**Lsd-1 – Lipid storage droplets surface-binding protein 1, Drosophila melanogaster**

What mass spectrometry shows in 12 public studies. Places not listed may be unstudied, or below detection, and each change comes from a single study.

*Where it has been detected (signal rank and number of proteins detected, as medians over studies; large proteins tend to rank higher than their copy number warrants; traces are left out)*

* prepupa | no. 340 of 6900 (1 study)
* head | no. 360 of 4600 (4 studies, 240 to 1000)
* larva | no. 490 of 5100 (2 studies, 400 to 580)
* female reproductive tract | no. 500 of 1700 (1 study)
* flight muscle | no. 610 of 2200 (1 study)
* whole body | no. 920 of 3100 (3 studies, 310 to 1500)

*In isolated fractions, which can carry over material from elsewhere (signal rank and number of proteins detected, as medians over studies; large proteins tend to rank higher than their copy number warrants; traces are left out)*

* S2 cells, lipid droplets | no. 720 of 4100 (1 study)

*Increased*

* POLγ exonuclease-deficient mtDNA mutator vs tamas wild-type control — fat body of third instar Drosophila melanogaster larvae — 1.5× (n=4)

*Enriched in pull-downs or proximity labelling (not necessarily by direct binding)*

* Golgi Mgat2-TurboID vs cytosolic V5-TurboID labeling — NeutrAvidin pull-downs of biotinylated proteins from fat body of Drosophila melanogaster larvae 6 h after wing imaginal disc ablation — 4.1× (n=3)
* ER BirA*G3-ER vs cytosolic V5-TurboID labeling — NeutrAvidin pull-downs of biotinylated proteins from fat body of Drosophila melanogaster larvae 6 h after wing imaginal disc ablation — 3.6× (n=3)
* Golgi Mgat2-TurboID vs lacZ without TurboID — NeutrAvidin pull-downs of biotinylated proteins from fat body of Drosophila melanogaster larvae 6 h after wing imaginal disc ablation — 2.7× (n=3)
* Golgi Mgat2-TurboID vs cytosolic V5-TurboID labeling — NeutrAvidin pull-downs of biotinylated proteins from fat body of Drosophila melanogaster larvae 0 h after wing imaginal disc ablation — 2.5× (n=3)
* ER BirA*G3-ER vs cytosolic V5-TurboID labeling — NeutrAvidin pull-downs of biotinylated proteins from fat body of Drosophila melanogaster larvae 0 h after wing imaginal disc ablation — 2.8× (n=3)